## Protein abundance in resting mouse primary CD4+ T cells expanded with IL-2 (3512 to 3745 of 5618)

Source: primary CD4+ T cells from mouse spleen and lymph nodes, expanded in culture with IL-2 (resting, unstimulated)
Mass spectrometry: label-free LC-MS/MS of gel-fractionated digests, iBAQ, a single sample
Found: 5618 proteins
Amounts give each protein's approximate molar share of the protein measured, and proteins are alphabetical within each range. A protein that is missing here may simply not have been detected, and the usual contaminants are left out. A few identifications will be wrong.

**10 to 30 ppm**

| gene | protein |
| --- | --- |
| Abhd10 | Palmitoyl-protein thioesterase ABHD10, mitochondrial |
| Abi3 | ABI gene family member 3 |
| Acox3 | Peroxisomal acyl-coenzyme A oxidase 3 |
| Acp6 | Lysophosphatidic acid phosphatase type 6 |
| Aida | Axin interactor, dorsalization-associated protein |
| Ankhd1 | Ankyrin repeat and KH domain containing 1 |
| Arl6ip4 | ADP-ribosylation factor-like protein 6-interacting protein 4 |
| Armt1 | Damage-control phosphatase ARMT1 |
| Atad2b | ATPase family, AAA domain containing 2B |
| Atg7 | Ubiquitin-like modifier-activating enzyme ATG7 |
| Aven | Cell death regulator Aven |
| Bicra | BRD4-interacting chromatin-remodeling complex-associated protein |
| Brd3 | Bromodomain-containing protein 3 |
| Cactin | Splicing factor Cactin |
| Ccdc6 | Coiled-coil domain-containing protein 6 |
| Cep192 | Centrosomal protein 192 |
| Ciao2a | Cytosolic iron-sulfur assembly component 2A |
| Clk3 | Dual specificity protein kinase CLK3 |
| Coa6 | Cytochrome c oxidase assembly factor 6 homolog |
| Cog3 | Conserved oligomeric Golgi complex subunit 3 |
| Cog4 | Conserved oligomeric Golgi complex subunit 4 |
| Commd7 | COMM domain-containing protein 7 |
| Cpox | Oxygen-dependent coproporphyrinogen-III oxidase, mitochondrial |
| Creld2 | Protein disulfide isomerase Creld2 |
| Dapl1 | Death-associated protein-like 1 |
| Dcaf7 | DDB1- and CUL4-associated factor 7 |
| Ddx20 | Probable ATP-dependent RNA helicase DDX20 |
| Dennd10 | DENN domain-containing protein 10 |
| Dhrs7b | Dehydrogenase/reductase SDR family member 7B |
| Dip2b | Disco-interacting protein 2 homolog B |
| Dnajc11 | DnaJ homolog subfamily C member 11 |
| E2f4 | Transcription factor E2F4 |
| Eml3 | Echinoderm microtubule-associated protein-like 3 |
| Enah | Protein enabled homolog |
| Entpd5 | Ectonucleoside triphosphate diphosphohydrolase 5 |
| Epn1 | Epsin-1 |
| Esf1 | ESF1 homolog |
| Fahd2a | Oxaloacetate tautomerase Fahd2a, mitochondrial |
| Fam76b | Protein FAM76B |
| Fancd2 | Fanconi anemia group D2 protein homolog |
| Fbxo30 | F-box only protein 30 |
| Fmc1 | Protein FMC1 homolog |
| Foxo1 | Forkhead box protein O1 |
| Ftsj1 | tRNA (cytidine(32)/guanosine(34)-2'-O)-methyltransferase |
| Galm | Galactose mutarotase |
| Glmp | Glycosylated lysosomal membrane protein |
| Gpalpp1 | GPALPP motifs-containing protein 1 |
| Gtf3c4 | General transcription factor 3C polypeptide 4 |
| Haus2 | HAUS augmin-like complex subunit 2 |
| Haus3 | HAUS augmin-like complex subunit 3 |
| Hccs | Holocytochrome c-type synthase |
| Hdac4 | Histone deacetylase 4 |
| Hsdl2 | Hydroxysteroid dehydrogenase-like protein 2 |
| Iap | IgE-binding protein |
| Ifrd2 | Interferon-related developmental regulator 2 |
| Inpp5k | Inositol polyphosphate 5-phosphatase K |
| Ints8 | Integrator complex subunit 8 |
| Isca2 | Iron-sulfur cluster assembly 2 homolog, mitochondrial |
| Itk | Tyrosine-protein kinase ITK/TSK |
| Itpr2 | Inositol 1,4,5-trisphosphate-gated calcium channel ITPR2 |
| Lyar | Cell growth-regulating nucleolar protein |
| Maf1 | Repressor of RNA polymerase III transcription MAF1 homolog |
| Mapk9 | Mitogen-activated protein kinase 9 |
| Mbp | Myelin basic protein |
| Mcl1 | Induced myeloid leukemia cell differentiation protein Mcl-1 homolog |
| Mcrip1 | Mapk-regulated corepressor-interacting protein 1 |
| Mfsd10 | Major facilitator superfamily domain-containing protein 10 |
| Mon2 | Protein MON2 homolog |
| Mrps11 | Small ribosomal subunit protein uS11m |
| Mrps14 | Small ribosomal subunit protein uS14m |
| Mzt2 | Mitotic-spindle organizing protein 2 |
| Nabp1 | SOSS complex subunit B2 |
| Naga | Alpha-N-acetylgalactosaminidase |
| Naglu | Alpha-N-acetylglucosaminidase |
| Ndufaf2 | NADH dehydrogenase [ubiquinone] 1 alpha subcomplex assembly factor 2 |
| Ndufaf3 | NADH dehydrogenase [ubiquinone] 1 alpha subcomplex assembly factor 3 |
| Nmd3 | 60S ribosomal export protein NMD3 |
| Nme3 | Nucleoside diphosphate kinase 3 |
| Nob1 | RNA-binding protein NOB1 |
| Osbpl8 | Oxysterol-binding protein-related protein 8 |
| Pcf11 | Pre-mRNA cleavage complex 2 protein Pcf11 |
| Pcm1 | Pericentriolar material 1 protein |
| Pelo | Protein pelota homolog |
| Pex16 | Peroxisomal membrane protein PEX16 |
| Phc3 | Polyhomeotic-like protein 3 |
| Pik3c3 | Phosphatidylinositol 3-kinase catalytic subunit type 3 |
| Pld3 | 5'-3' exonuclease PLD3 |
| Poldip2 | Polymerase delta-interacting protein 2 |
| Pole2 | DNA polymerase epsilon subunit 2 |
| Polr1e | DNA-directed RNA polymerase I subunit RPA49 |
| Ppfia1 | Ppfia1 protein |
| Ppm1h | Protein phosphatase 1H |
| Psme4 | Proteasome activator complex subunit 4 |
| Ptpn18 | Protein tyrosine phosphatase, non-receptor type 18 |
| Pxmp4 | Peroxisomal membrane protein 4 |
| Q8C708 | Transmembrane protein C16orf54 homolog |
| Rabep2 | Rab GTPase-binding effector protein 2 |
| Ranbp10 | Ran-binding protein 10 |
| Rex1bd | Required for excision 1-B domain-containing protein |
| Ric8a | Chaperone Ric-8A |
| Rilpl2 | RILP-like protein 2 |
| Rnf25 | E3 ubiquitin-protein ligase RNF25 |
| Rpf2 | Ribosome production factor 2 homolog |
| Rpp14 | Ribonuclease P protein subunit p14 |
| Rps6kb1 | Ribosomal protein S6 kinase beta-1 |
| Scyl2 | SCY1-like protein 2 |
| Sec63 | Translocation protein SEC63 homolog |
| Selenot | Thioredoxin reductase-like selenoprotein T |
| Sgsh | Heparan N-sulfatase |
| Shoc2 | Leucine-rich repeat protein SHOC-2 |
| Sike1 | Suppressor of IKBKE 1 |
| Smad3 | Mothers against decapentaplegic homolog 3 |
| Smad4 | Mothers against decapentaplegic homolog 4 |
| Srbd1 | S1 RNA-binding domain-containing protein 1 |
| Stard5 | StAR-related lipid transfer protein 5 |
| Surf6 | Surfeit locus protein 6 |
| Taf10 | Transcription initiation factor TFIID subunit 10 |
| Taf6 | Transcription initiation factor TFIID subunit 6 |
| Taf9 | Transcription initiation factor TFIID subunit 9 |
| Tbk1 | Serine/threonine-protein kinase TBK1 |
| Tdrd6 | Tudor domain-containing protein 6 |
| Tfdp1 | Transcription factor Dp-1 |
| Tkfc | Triokinase/FMN cyclase |
| Tmem43 | Transmembrane protein 43 |
| Tor2a | Torsin-2A |
| Trim14 | Tripartite motif-containing protein 14 |
| Trim21 | E3 ubiquitin-protein ligase TRIM21 |
| Trim23 | E3 ubiquitin-protein ligase TRIM23 |
| Trim34a | E3 ubiquitin-protein ligase TRIM34A |
| Txnrd2 | Thioredoxin reductase 2, mitochondrial |
| Ube2q1 | Ubiquitin-conjugating enzyme E2 Q1 |
| Unc45a | Protein unc-45 homolog A |
| Usp34 | Ubiquitin carboxyl-terminal hydrolase 34 |
| Usp38 | Ubiquitin carboxyl-terminal hydrolase 38 |
| Vcl | Vinculin |
| Vkorc1l1 | Vitamin K epoxide reductase complex subunit 1-like protein 1 |
| Vps33a | Vacuolar protein sorting-associated protein 33A |
| Vps33b | Vacuolar protein sorting-associated protein 33B |
| Wdr45 | WD repeat domain phosphoinositide-interacting protein 4 |
| Zmym2 | Zinc finger MYM-type protein 2 |
| Znf281 | Zinc finger protein 281 |
| Znf740 | Zinc finger protein 740 |

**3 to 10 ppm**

| gene | protein name |
| --- | --- |
| Abcb7 | Iron-sulfur clusters transporter ABCB7, mitochondrial |
| Adat2 | tRNA-specific adenosine deaminase 2 |
| Alkbh3 | Alpha-ketoglutarate-dependent dioxygenase alkB homolog 3 |
| Ankzf1 | tRNA endonuclease ANKZF1 |
| Arhgef7 | Rho guanine nucleotide exchange factor 7 |
| Armc6 | Armadillo repeat-containing protein 6 |
| Atf7ip | Activating transcription factor 7-interacting protein 1 |
| Cers5 | Ceramide synthase 5 |
| Chp1 | Calcineurin B homologous protein 1 |
| Cnot11 | CCR4-NOT transcription complex subunit 11 |
| Cnot8 | CCR4-NOT transcription complex subunit 8 |
| Cxcr3 | C-X-C chemokine receptor type 3 |
| Ddx51 | ATP-dependent RNA helicase DDX51 |
| Dennd2d | DENN domain-containing protein 2D |
| Echdc1 | Ethylmalonyl-CoA decarboxylase |
| Exoc3 | Exocyst complex component 3 |
| Exoc5 | Exocyst complex component 5 |
| Eya3 | Protein phosphatase EYA3 |
| Fam177a1 | Protein FAM177A1 |
| Galt | Galactose-1-phosphate uridylyltransferase |
| Gfm1 | Elongation factor G, mitochondrial |
| Gipc1 | PDZ domain-containing protein GIPC1 |
| Gne | Bifunctional UDP-N-acetylglucosamine 2-epimerase/N-acetylmannosamine kinase |
| Golga5 | Golgin subfamily A member 5 |
| Gtf2a2 | Transcription initiation factor IIA subunit 2 |
| Gtpbp4 | GTP-binding protein 4 |
| Hint3 | Adenosine 5'-monophosphoramidase HINT3 |
| Hira | Protein HIRA |
| Ino80c | INO80 complex subunit C |
| Ints15 | Integrator complex subunit 15 |
| Ints6 | Integrator complex subunit 6 |
| Irf2bp1 | Interferon regulatory factor 2-binding protein 1 |
| Kmt2d | Histone-lysine N-methyltransferase 2D |
| Knstrn | Small kinetochore-associated protein |
| Kri1 | Protein KRI1 homolog |
| Lrch3 | DISP complex protein LRCH3 |
| Magt1 | Dolichyl-diphosphooligosaccharide--protein glycosyltransferase subunit MAGT1 |
| Med17 | Mediator of RNA polymerase II transcription subunit 17 |
| Med19 | Mediator of RNA polymerase II transcription subunit 19 |
| Med31 | Mediator of RNA polymerase II transcription subunit 31 |
| Mettl13 | eEF1A lysine and N-terminal methyltransferase |
| Mrfap1 | MORF4 family-associated protein 1 |
| Mrpl2 | Large ribosomal subunit protein uL2m |
| Mrps35 | Small ribosomal subunit protein mS35 |
| Myo5a | Unconventional myosin-Va |
| Naa30 | N-alpha-acetyltransferase 30 |
| Nde1 | Nuclear distribution protein nudE homolog 1 |
| Nfs1 | Cysteine desulfurase |
| Nln | Neurolysin, mitochondrial |
| Nmt2 | Glycylpeptide N-tetradecanoyltransferase 2 |
| Osbpl11 | Oxysterol-binding protein-related protein 11 |
| Pigx | GPI alpha-1,4-mannosyltransferase I, stabilizing subunit |
| Pip4k2c | Phosphatidylinositol 5-phosphate 4-kinase type-2 gamma |
| Plbd2 | Putative phospholipase B-like 2 |
| Ppp2cb | Serine/threonine-protein phosphatase 2A catalytic subunit beta isoform |
| Pusl1 | tRNA pseudouridine synthase-like 1 |
| Q9CRW3 | UPF0538 protein C2orf76 homolog |
| Rab22a | Ras-related protein Rab-22A |
| Rabl6 | Rab-like protein 6 |
| Rbmx | RNA-binding motif protein, X chromosome |
| Rchy1 | RING finger and CHY zinc finger domain-containing protein 1 |
| Riok1 | Serine/threonine-protein kinase RIO1 |
| Rsrc1 | Serine/Arginine-related protein 53 |
| Scyl1 | N-terminal kinase-like protein |
| Senp1 | Sentrin-specific protease 1 |
| Sephs2 | Selenide, water dikinase 2 |
| Snx17 | Sorting nexin-17 |
| Srgap2 | SLIT-ROBO Rho GTPase-activating protein 2 |
| Srpk2 | SRSF protein kinase 2 |
| Ss18 | Protein SSXT |
| Stambp | STAM-binding protein |
| Stambpl1 | AMSH-like protease |
| Surf2 | Surfeit locus protein 2 |
| Szrd1 | SUZ RNA-binding domain-containing |
| Taf1 | Transcription initiation factor TFIID subunit 1 |
| Taf6l | TAF6-like RNA polymerase II p300/CBP-associated factor-associated factor 65 kDa subunit 6L |
| Tbce | Tubulin-specific chaperone E |
| Them6 | Protein THEM6 |
| Tmem126a | Transmembrane protein 126A |
| Tmem160 | Transmembrane protein 160 |
| Tnip1 | TNFAIP3-interacting protein 1 |
| Trip10 | Cdc42-interacting protein 4 |
| Ube2t | Ubiquitin-conjugating enzyme E2 T |
| Ubr1 | E3 ubiquitin-protein ligase UBR1 |
| Usp48 | Ubiquitin carboxyl-terminal hydrolase 48 |
| Vma22 | Vacuolar ATPase assembly protein VMA22 |
| Vps16 | Vacuolar protein sorting-associated protein 16 homolog |
| Vps4a | Vacuolar protein sorting-associated protein 4A |
| Vti1a | Vesicle transport through interaction with t-SNAREs homolog 1A |
| Zfpl1 | Zinc finger protein-like 1 |
| Znf148 | Zinc finger protein 148 |
| Zwilch | Protein zwilch homolog |